== bop1 Ribosome biogenesis protein bop1 in Danio rerio ==

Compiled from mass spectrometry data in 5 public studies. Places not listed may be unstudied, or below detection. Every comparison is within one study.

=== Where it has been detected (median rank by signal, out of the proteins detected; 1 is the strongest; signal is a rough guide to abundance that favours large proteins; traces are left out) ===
- PAC2 cells	#1200 of 6400 (1 study)
- embryo	#2200 of 7700 (1 study)
- liver	#2100 of 5200 (1 study)
- larva	#3000 of 6000 (1 study)
- larval trunk	#3700 of 5700 (1 study)

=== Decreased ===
- zebrafish PAC2 embryonic cell line cultured cells; day 14 (stationary phase) vs day 8 (exponential phase): 1.6x (n=4)
- zebrafish PAC2 embryonic cell line cultured cells; day 28 (late stationary phase) vs day 4 (early exponential phase): 2x (n=3)
- zebrafish PAC2 embryonic cell line cultured cells; day 18 (early stationary phase) vs day 7 (mid-exponential phase): 1.7x (n=3)